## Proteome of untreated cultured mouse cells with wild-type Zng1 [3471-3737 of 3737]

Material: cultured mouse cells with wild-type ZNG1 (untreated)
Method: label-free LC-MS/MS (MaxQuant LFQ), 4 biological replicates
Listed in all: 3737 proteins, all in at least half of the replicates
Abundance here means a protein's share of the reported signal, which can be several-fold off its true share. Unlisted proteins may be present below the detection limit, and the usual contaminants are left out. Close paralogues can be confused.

Conserved oligomeric Golgi complex subunit 3 (Cog3): 16 ppm, seen in 3 of 4
Choline-phosphate cytidylyltransferase A (Pcyt1a): 16 ppm, seen in 3 of 4
Ankyrin repeat and KH domain containing 1 (Ankhd1): 16 ppm, seen in 3 of 4
Serine/threonine-protein phosphatase 2B catalytic subunit beta isoform (Ppp3cb): 16 ppm, seen in 2 of 4
Ubiquitin-conjugating enzyme E2 A (Ube2a): 16 ppm, seen in 2 of 4
Ubiquitin carboxyl-terminal hydrolase 36 (Usp36): 16 ppm, seen in 3 of 4
LIM domain-containing protein 1 (Limd1): 16 ppm, seen in 3 of 4
Conserved oligomeric Golgi complex subunit 5 (Cog5): 16 ppm, seen in 2 of 4
Antiviral innate immune response receptor RIG-I (Rigi): 16 ppm, seen in 3 of 4
Golgin subfamily A member 4 (Golga4): 16 ppm, seen in 2 of 4
MAP/microtubule affinity-regulating kinase 3 (Mark3): 16 ppm, seen in 3 of 4
Derlin-1 (Derl1): 16 ppm, seen in 3 of 4
Glutathione S-transferase 3, mitochondrial (Mgst3): 16 ppm, seen in 2 of 4
Peptidyl-prolyl cis-trans isomerase C (Ppic): 16 ppm, seen in 3 of 4
Rho GTPase-activating protein 35 (Arhgap35): 16 ppm
Charged multivesicular body protein 4c (Chmp4c): 16 ppm, seen in 3 of 4
ATP-dependent RNA helicase DHX8 (Dhx8): 16 ppm
ER membrane protein complex subunit 6 (Emc6): 16 ppm, seen in 2 of 4
TOM1-like protein 2 (Tom1l2): 16 ppm, seen in 3 of 4
Kelch-like protein 9 (Klhl9): 16 ppm, seen in 3 of 4
STAM-binding protein (Stambp): 16 ppm
Kinesin-like protein KIF15 (Kif15): 15 ppm, seen in 2 of 4
Glutathione S-transferase LANCL1 (Lancl1): 15 ppm, seen in 3 of 4
Probable ribosome biogenesis protein RLP24 (Rsl24d1): 15 ppm, seen in 2 of 4
G2/mitotic-specific cyclin-B2 (Ccnb2): 15 ppm, seen in 3 of 4
Fibronectin type III domain-containing protein 3B (Fndc3b): 15 ppm, seen in 3 of 4
Pumilio homolog 2 (Pum2): 15 ppm, seen in 2 of 4
Protein CASC3 (Casc3): 15 ppm, seen in 3 of 4
Vesicle transport through interaction with t-SNAREs homolog 1B (Vti1b): 15 ppm, seen in 2 of 4
Small ribosomal subunit protein bS18m (Mrps18c): 15 ppm, seen in 3 of 4
Scaffold attachment factor B2 (Safb2): 15 ppm, seen in 2 of 4
Vesicle transport protein USE1 (Use1): 15 ppm, seen in 2 of 4
Dystrobrevin beta (Dtnb): 15 ppm, seen in 3 of 4
Collagen alpha-1(IV) chain (Col4a1): 15 ppm, seen in 3 of 4
Conserved oligomeric Golgi complex subunit 2 (Cog2): 15 ppm, seen in 3 of 4
MIF4G domain-containing protein (Mif4gd): 15 ppm, seen in 3 of 4
2-hydroxyacyl-CoA lyase 2 (Ilvbl): 15 ppm, seen in 2 of 4
RNA polymerase II elongation factor ELL (Ell): 15 ppm
Ceruloplasmin (Cp): 15 ppm
Eukaryotic translation initiation factor 4E transporter (Eif4enif1): 15 ppm, seen in 3 of 4
CD44 antigen (Cd44): 14 ppm, seen in 2 of 4
Iron-sulfur cluster assembly 2 homolog, mitochondrial (Isca2): 14 ppm, seen in 3 of 4
Adrenodoxin, mitochondrial (Fdx1): 14 ppm, seen in 2 of 4
Poly(ADP-ribose) glycohydrolase (Parg): 14 ppm, seen in 2 of 4
Dual specificity tyrosine-phosphorylation-regulated kinase 1A (Dyrk1a): 14 ppm, seen in 2 of 4
Tetraspanin-9 (Tspan9): 14 ppm
Pyridoxine-5'-phosphate oxidase (Pnpo): 14 ppm, seen in 2 of 4
Polyribonucleotide 5'-hydroxyl-kinase Clp1 (Clp1): 14 ppm
DNA topoisomerase 3-beta-1 (Top3b): 14 ppm, seen in 2 of 4
General transcription factor 3C polypeptide 4 (Gtf3c4): 14 ppm
Oxidoreductase NAD-binding domain-containing protein 1 (Oxnad1): 14 ppm
Mediator of RNA polymerase II transcription subunit 20 (Med20): 14 ppm, seen in 2 of 4
Ubiquitin-like protein 5 (Ubl5): 14 ppm, seen in 3 of 4
AP-3 complex subunit sigma-1 (Ap3s1): 14 ppm, seen in 2 of 4
mRNA decay activator protein ZFP36L2 (Zfp36l2): 14 ppm, seen in 3 of 4
Target of EGR1 protein 1 (Toe1): 14 ppm, seen in 3 of 4
ATP synthase mitochondrial F1 complex assembly factor 2 (Atpaf2): 14 ppm, seen in 3 of 4
ATP-dependent RNA helicase DHX33 (Dhx33): 14 ppm, seen in 3 of 4
A-kinase anchor protein 10, mitochondrial (Akap10): 14 ppm, seen in 3 of 4
NADH-ubiquinone oxidoreductase chain 4 (Mtnd4): 14 ppm, seen in 3 of 4
Putative E3 ubiquitin-protein ligase UBR7 (Ubr7): 14 ppm, seen in 3 of 4
Metallothionein-1 (Mt1): 14 ppm
Activating signal cointegrator 1 complex subunit 2 (Ascc2): 13 ppm, seen in 2 of 4
SH3 domain-binding protein 4 (Sh3bp4): 13 ppm, seen in 3 of 4
Protein SPT2 homolog (Spty2d1): 13 ppm, seen in 3 of 4
Histone-lysine N-methyltransferase SETDB1 (Setdb1): 13 ppm, seen in 3 of 4
Diphthine methyl ester synthase (Dph5): 13 ppm, seen in 2 of 4
RING-box protein 2 (Rnf7): 13 ppm, seen in 2 of 4
Large ribosomal subunit protein uL24m (Mrpl24): 13 ppm, seen in 2 of 4
N-acetylgalactosaminyltransferase 7 (Galnt7): 13 ppm, seen in 3 of 4
Kynurenine--oxoglutarate transaminase 3 (Kyat3): 13 ppm, seen in 3 of 4
N-acetylglucosamine-6-phosphate deacetylase (Amdhd2): 13 ppm, seen in 2 of 4
Kinetochore-associated protein DSN1 homolog (Dsn1): 13 ppm, seen in 3 of 4
Early endosome antigen 1 (Eea1): 13 ppm
Myeloid leukemia factor 2 (Mlf2): 13 ppm, seen in 2 of 4
Protein MIX23 (Mix23): 13 ppm, seen in 2 of 4
NADH dehydrogenase [ubiquinone] 1 alpha subcomplex subunit 7 (Ndufa7): 13 ppm, seen in 2 of 4
Mediator of RNA polymerase II transcription subunit 25 (Med25): 13 ppm, seen in 2 of 4
Geranylgeranyl transferase type-2 subunit beta (Rabggtb): 13 ppm, seen in 2 of 4
Ganglioside GM2 activator (Gm2a): 13 ppm, seen in 2 of 4
U3 small nucleolar RNA-interacting protein 2 (Rrp9): 12 ppm, seen in 2 of 4
Ral GTPase-activating protein subunit beta (Ralgapb): 12 ppm, seen in 2 of 4
Cadherin-3 (Cdh3): 12 ppm, seen in 2 of 4
Probable inactive tRNA-specific adenosine deaminase-like protein 3 (Adat3): 12 ppm, seen in 2 of 4
Catechol O-methyltransferase domain-containing protein 1 (Comtd1): 12 ppm, seen in 2 of 4
ADP-ribosylation factor-binding protein GGA2 (Gga2): 12 ppm, seen in 2 of 4
Protein canopy homolog 4 (Cnpy4): 12 ppm, seen in 2 of 4
BTB/POZ domain-containing adapter for CUL3-mediated RhoA degradation protein 3 (Kctd10): 12 ppm, seen in 2 of 4
Stomatin (Stom): 12 ppm, seen in 2 of 4
rRNA-processing protein FCF1 homolog (Fcf1): 12 ppm, seen in 2 of 4
TBC1 domain family member 17 (Tbc1d17): 12 ppm, seen in 2 of 4
Lysophospholipid acyltransferase LPCAT4 (Lpcat4): 12 ppm, seen in 2 of 4
Alpha-methylacyl-CoA racemase (Amacr): 12 ppm, seen in 2 of 4
Zinc finger matrin-type protein 2 (Zmat2): 12 ppm, seen in 2 of 4
Tumor necrosis factor alpha-induced protein 8 (Tnfaip8): 12 ppm, seen in 2 of 4
Mineralization regulator ANKH (Ankh): 12 ppm, seen in 3 of 4
Dynactin subunit 3 (Dctn3): 12 ppm, seen in 2 of 4
CTP synthase 2 (Ctps2): 12 ppm, seen in 2 of 4
DnaJ homolog subfamily C member 24 (Dnajc24): 12 ppm, seen in 2 of 4
RELT-like protein 1 (Rell1): 12 ppm, seen in 3 of 4
Protein sprouty homolog 4 (Spry4): 12 ppm, seen in 3 of 4
Nuclease EXOG, mitochondrial (Exog): 12 ppm, seen in 2 of 4
Synaptophysin-like protein 1 (Sypl1): 12 ppm, seen in 2 of 4
Histone acetyltransferase KAT7 (Kat7): 11 ppm, seen in 2 of 4
Epidermal growth factor receptor kinase substrate 8-like protein 1 (Eps8l1): 11 ppm, seen in 2 of 4
Germinal-center associated nuclear protein (Mcm3ap): 11 ppm, seen in 2 of 4
TBC1 domain family member 1 (Tbc1d1): 11 ppm, seen in 3 of 4
Chromosome alignment-maintaining phosphoprotein 1 (Champ1): 11 ppm, seen in 2 of 4
Hepatocyte nuclear factor 1-beta (Hnf1b): 11 ppm, seen in 2 of 4
Alpha-catulin (Ctnnal1): 11 ppm, seen in 2 of 4
Protein transport protein Sec23A (Sec23a): 11 ppm
Fibroblast growth factor 1 (Fgf1): 11 ppm, seen in 3 of 4
Zinc finger CCCH type containing 7B (Zc3h7b): 11 ppm, seen in 2 of 4
Testis-expressed protein 30 (Tex30): 11 ppm, seen in 2 of 4
Transcription factor Sp1 (Sp1): 11 ppm, seen in 2 of 4
Protein NipSnap homolog 2 (Nipsnap2): 11 ppm, seen in 2 of 4
Muscleblind like splicing regulator 1 (Mbnl1): 11 ppm, seen in 2 of 4
Thyroid hormone receptor interactor 11 (Trip11): 11 ppm, seen in 2 of 4
Cullin-4A (Cul4a): 11 ppm, seen in 2 of 4
Proteolipid protein 2 (Plp2): 11 ppm, seen in 2 of 4
A-kinase anchor protein 13 (Akap13): 11 ppm, seen in 3 of 4
N-alpha-acetyltransferase 38, NatC auxiliary subunit (Naa38): 11 ppm, seen in 2 of 4
BMP-2-inducible protein kinase (Bmp2k): 10 ppm, seen in 2 of 4
Protein S100-A4 (S100a4): 10 ppm, seen in 2 of 4
Pre-mRNA-splicing factor ISY1 homolog (Isy1): 10 ppm, seen in 2 of 4
Adenylate kinase 4, mitochondrial (Ak4): 10 ppm, seen in 2 of 4
Integral membrane protein 2B (Itm2b): 10 ppm, seen in 2 of 4
Calcium/calmodulin-dependent protein kinase type 1 (Camk1): 10 ppm, seen in 3 of 4
CDK2-associated and cullin domain-containing protein 1 (Cacul1): 10 ppm, seen in 3 of 4
Protein LSM14 homolog A (Lsm14a): 10 ppm
Ras-related protein Rap-2b (Rap2b): 10 ppm, seen in 2 of 4
Origin recognition complex subunit 4 (Orc4): 10 ppm, seen in 2 of 4
Multiple inositol polyphosphate phosphatase 1 (Minpp1): 10 ppm, seen in 2 of 4
Unconventional myosin-Id (Myo1d): 10 ppm, seen in 2 of 4
Nucleoside diphosphate kinase homolog 7 (Nme7): 10 ppm, seen in 2 of 4
Adenylyltransferase and sulfurtransferase MOCS3 (Mocs3): 10 ppm, seen in 2 of 4
Gamma-glutamylaminecyclotransferase (Ggact): 10 ppm, seen in 2 of 4
Rho GTPase-activating protein 5 (Arhgap5): 9.9 ppm, seen in 2 of 4
Protein PML (Pml): 9.8 ppm, seen in 2 of 4
Galectin-related protein (Lgalsl): 9.8 ppm, seen in 2 of 4
Ferrochelatase, mitochondrial (Fech): 9.7 ppm, seen in 2 of 4
Methionine synthase (Mtr): 9.7 ppm, seen in 2 of 4
NADH dehydrogenase [ubiquinone] 1 beta subcomplex subunit 6 (Ndufb6): 9.6 ppm, seen in 2 of 4
Beta-2-syntrophin (Sntb2): 9.6 ppm, seen in 2 of 4
Integrator complex subunit 6 (Ints6): 9.5 ppm, seen in 2 of 4
Leucine-rich repeat-containing protein 14 (Lrrc14): 9.5 ppm, seen in 3 of 4
Regulation of nuclear pre-mRNA domain-containing protein 1A (Rprd1a): 9.4 ppm, seen in 2 of 4
Protein zyg-11 homolog B (Zyg11b): 9.4 ppm, seen in 2 of 4
Fanconi anemia group I protein homolog (Fanci): 9.4 ppm, seen in 2 of 4
Cytosolic iron-sulfur assembly component 2B (Ciao2b): 9.3 ppm, seen in 2 of 4
Protein disulfide-isomerase A5 (Pdia5): 9.2 ppm, seen in 2 of 4
Adhesion G protein-coupled receptor L2 (Adgrl2): 9.2 ppm, seen in 2 of 4
CCN family member 1 (Ccn1): 9.2 ppm
NAD kinase 2, mitochondrial (Nadk2): 9.2 ppm, seen in 2 of 4
Protein YIF1B (Yif1b): 9.2 ppm, seen in 2 of 4
CCR4-NOT transcription complex subunit 3 (Cnot3): 9.1 ppm, seen in 2 of 4
Tyrosyl-DNA phosphodiesterase 1 (Tdp1): 9.1 ppm, seen in 2 of 4
RelA-associated inhibitor (Ppp1r13l): 9 ppm, seen in 2 of 4
Condensin-2 complex subunit H2 (Ncaph2): 8.9 ppm, seen in 2 of 4
Serine/threonine-protein kinase VRK2 (Vrk2): 8.9 ppm, seen in 2 of 4
RAB11-binding protein RELCH (Relch): 8.9 ppm, seen in 2 of 4
Desumoylating isopeptidase 1 (Desi1): 8.9 ppm, seen in 2 of 4
Cytoplasmic polyadenylation element-binding protein 4 (Cpeb4): 8.9 ppm, seen in 2 of 4
Polypyrimidine tract-binding protein 2 (Ptbp2): 8.8 ppm, seen in 2 of 4
SRSF protein kinase 2 (Srpk2): 8.8 ppm, seen in 2 of 4
Peptide deformylase, mitochondrial (Pdf): 8.8 ppm, seen in 2 of 4
Thioredoxin domain-containing protein 15 (Txndc15): 8.8 ppm, seen in 2 of 4
Vacuolar protein sorting-associated protein 33A (Vps33a): 8.7 ppm, seen in 2 of 4
Prefoldin subunit 5 (Pfdn5): 8.7 ppm, seen in 2 of 4
LIM domain-containing protein ajuba (Ajuba): 8.6 ppm, seen in 2 of 4
DISP complex protein LRCH3 (Lrch3): 8.6 ppm, seen in 2 of 4
Translation initiation factor IF-2, mitochondrial (Mtif2): 8.6 ppm, seen in 2 of 4
tRNA N(3)-cytidine methyltransferase METTL2 (Mettl2): 8.5 ppm, seen in 2 of 4
UPF3 regulator of nonsense transcripts homolog B (yeast) (Upf3b): 8.5 ppm, seen in 2 of 4
Vacuolar protein sorting-associated protein 37B (Vps37b): 8.5 ppm, seen in 2 of 4
Transmembrane protein 106B (Tmem106b): 8.5 ppm, seen in 2 of 4
Importin-8 (Ipo8): 8.4 ppm, seen in 2 of 4
Actin-related protein 5 (Actr5): 8.4 ppm, seen in 2 of 4
Forkhead box protein O1 (Foxo1): 8.4 ppm, seen in 2 of 4
Kinetochore protein Spc25 (Spc25): 8.4 ppm, seen in 2 of 4
Protein SHQ1 homolog (Shq1): 8.4 ppm, seen in 2 of 4
General transcription factor IIIC, polypeptide 3 (Gtf3c3): 8.3 ppm, seen in 2 of 4
Acid sphingomyelinase-like phosphodiesterase 3b (Smpdl3b): 8.3 ppm, seen in 2 of 4
Connector enhancer of kinase suppressor of Ras 1 (Cnksr1): 8.2 ppm, seen in 2 of 4
DNA replication complex GINS protein PSF1 (Gins1): 8.2 ppm, seen in 2 of 4
Choline transporter-like protein 1 (Slc44a1): 8.2 ppm, seen in 2 of 4
Dedicator of cytokinesis protein 1 (Dock1): 8.2 ppm, seen in 2 of 4
SEC14-like protein 2 (Sec14l2): 8.1 ppm, seen in 2 of 4
MOB kinase activator 2 (Mob2): 8 ppm, seen in 2 of 4
Methylmalonate-semialdehyde/malonate-semialdehyde dehydrogenase [acylating], mitochondrial (Aldh6a1): 8 ppm, seen in 2 of 4
Torsin-2A (Tor2a): 8 ppm, seen in 2 of 4
Interferon-related developmental regulator 1 (Ifrd1): 8 ppm, seen in 2 of 4
Protein PALS2 (Pals2): 7.9 ppm, seen in 2 of 4
Geranylgeranyl transferase type-1 subunit beta (Pggt1b): 7.9 ppm, seen in 2 of 4
Periphilin-1 (Pphln1): 7.8 ppm, seen in 2 of 4
Smoothelin-like protein 2 (Smtnl2): 7.8 ppm, seen in 2 of 4
Lysophosphatidylcholine acyltransferase 1 (Lpcat1): 7.8 ppm, seen in 2 of 4
Autophagy-related protein 16-1 (Atg16l1): 7.8 ppm, seen in 2 of 4
Maleylacetoacetate isomerase (Gstz1): 7.8 ppm, seen in 2 of 4
FAD-linked sulfhydryl oxidase ALR (Gfer): 7.8 ppm, seen in 3 of 4
Follistatin-related protein 1 (Fstl1): 7.8 ppm, seen in 2 of 4
Tyrosine-protein kinase JAK1 (Jak1): 7.7 ppm, seen in 2 of 4
F-box only protein 6 (Fbxo6): 7.7 ppm, seen in 2 of 4
Cell division cycle-associated protein 3 (Cdca3): 7.7 ppm, seen in 2 of 4
Regulation of nuclear pre-mRNA domain-containing protein 2 (Rprd2): 7.7 ppm, seen in 2 of 4
RNA binding motif protein 6 (Rbm6): 7.7 ppm, seen in 2 of 4
Diablo IAP-binding mitochondrial protein (Diablo): 7.6 ppm, seen in 2 of 4
Isoamyl acetate-hydrolyzing esterase 1 homolog (Iah1): 7.6 ppm, seen in 2 of 4
Protein N-terminal asparagine amidohydrolase (Ntan1): 7.6 ppm, seen in 2 of 4
TGF-beta receptor type-2 (Tgfbr2): 7.6 ppm, seen in 2 of 4
Ankyrin repeat and MYND domain-containing protein 2 (Ankmy2): 7.5 ppm, seen in 2 of 4
Formylglycine-generating enzyme (Sumf1): 7.5 ppm, seen in 2 of 4
Ubiquitin carboxyl-terminal hydrolase 48 (Usp48): 7.5 ppm, seen in 2 of 4
Cohesin subunit SA-1 (Stag1): 7.4 ppm, seen in 3 of 4
Pre-mRNA cleavage complex 2 protein Pcf11 (Pcf11): 7.3 ppm, seen in 2 of 4
Vacuolar protein sorting-associated protein 37A (Vps37a): 7.3 ppm, seen in 2 of 4
Origin recognition complex subunit 5 (Orc5): 7.3 ppm, seen in 2 of 4
Trafficking protein particle complex subunit 2 (Trappc2): 7.2 ppm, seen in 2 of 4
Origin recognition complex subunit 1 (Orc1): 7.1 ppm, seen in 2 of 4
Mitochondrial ribosome-associated GTPase 1 (Mtg1): 7.1 ppm, seen in 2 of 4
Unconventional prefoldin RPB5 interactor (Uri1): 7 ppm, seen in 2 of 4
Zinc transporter SLC39A7 (Slc39a7): 6.9 ppm, seen in 2 of 4
Beta-hexosaminidase subunit beta (Hexb): 6.9 ppm, seen in 2 of 4
Ras association (RalGDS/AF-6) and pleckstrin homology domains 1 (Raph1): 6.8 ppm, seen in 2 of 4
Metallothionein-2 (Mt2): 6.8 ppm, seen in 3 of 4
NADH dehydrogenase [ubiquinone] 1 alpha subcomplex subunit 2 (Ndufa2): 6.8 ppm, seen in 2 of 4
Dihydroorotate dehydrogenase (quinone), mitochondrial (Dhodh): 6.7 ppm, seen in 2 of 4
Reticulophagy regulator 3 (Retreg3): 6.7 ppm, seen in 2 of 4
PHD finger protein 23 (Phf23): 6.6 ppm, seen in 2 of 4
Stromal interaction molecule 1 (Stim1): 6.6 ppm, seen in 2 of 4
Dipeptidyl peptidase 9 (Dpp9): 6.6 ppm, seen in 2 of 4
DNA/RNA-binding protein KIN17 (Kin): 6.5 ppm, seen in 2 of 4
Splicing factor C9orf78 homolog (Q3TQI7): 6.5 ppm, seen in 2 of 4
Elongin-A (Eloa): 6.4 ppm, seen in 2 of 4
Chromodomain-helicase-DNA-binding protein 1 (Chd1): 6.4 ppm, seen in 2 of 4
Regulatory-associated protein of mTOR (Rptor): 6.3 ppm, seen in 2 of 4
Erbin (Erbin): 6.2 ppm, seen in 2 of 4
Glucoside xylosyltransferase 1 (Gxylt1): 6.2 ppm, seen in 2 of 4
Histone deacetylase complex subunit SAP30 (Sap30): 6 ppm, seen in 2 of 4
SH3 domain-containing protein 19 (Sh3d19): 6 ppm, seen in 2 of 4
Leucine zipper protein 1 (Luzp1): 5.9 ppm, seen in 2 of 4
Protein max (Max): 5.8 ppm, seen in 2 of 4
Mitochondrial Rho GTPase 2 (Rhot2): 5.7 ppm, seen in 2 of 4
SUN domain-containing protein 1 (Sun1): 5.7 ppm, seen in 2 of 4
Serine-protein kinase ATM (Atm): 5.7 ppm, seen in 3 of 4
Probable ATP-dependent RNA helicase DHX40 (Dhx40): 5.6 ppm, seen in 2 of 4
Diphosphoinositol polyphosphate phosphohydrolase 2 (Nudt4): 5.4 ppm, seen in 3 of 4
BAR/IMD domain-containing adapter protein 2-like 2 (Baiap2l2): 5.4 ppm, seen in 2 of 4
Golgin subfamily A member 3 (Golga3): 5.2 ppm, seen in 2 of 4
Inhibitor of nuclear factor kappa-B kinase subunit alpha (Chuk): 4.7 ppm, seen in 2 of 4
GTPase KRas (Kras): 4.6 ppm, seen in 2 of 4
Ubiquinone biosynthesis protein COQ9, mitochondrial (Coq9): 4.5 ppm, seen in 2 of 4
Interferon regulatory factor 6 (Irf6): 4.5 ppm, seen in 2 of 4
WD repeat-containing protein 47 (Wdr47): 4.4 ppm, seen in 2 of 4
RNA polymerase I-specific transcription initiation factor RRN3 (Rrn3): 4.3 ppm, seen in 2 of 4
2-hydroxyacylsphingosine 1-beta-galactosyltransferase (Ugt8): 4.3 ppm, seen in 2 of 4
FMR1-interacting protein NUFIP1 (Nufip1): 4 ppm, seen in 3 of 4
Serine/threonine-protein kinase 38-like (Stk38l): 4 ppm, seen in 2 of 4
Protein MON2 homolog (Mon2): 3.9 ppm, seen in 2 of 4
Cordon-bleu protein-like 1 (Cobll1): 3.8 ppm, seen in 3 of 4
Protein Njmu-R1 (5730455P16Rik): 3.7 ppm, seen in 2 of 4
Melanoma-associated antigen D1 (Maged1): 3.6 ppm, seen in 2 of 4
Actin-related protein 8 (Actr8): 3.5 ppm, seen in 2 of 4
Copper chaperone for superoxide dismutase (Ccs): 3.3 ppm, seen in 2 of 4
Pyruvate carboxylase, mitochondrial (Pc): 2.9 ppm, seen in 2 of 4
Krueppel-like factor 3 (Klf3): 2.3 ppm, seen in 2 of 4
Homeobox protein Hox-B8 (Hoxb8/Hoxc8): 2.1 ppm, seen in 2 of 4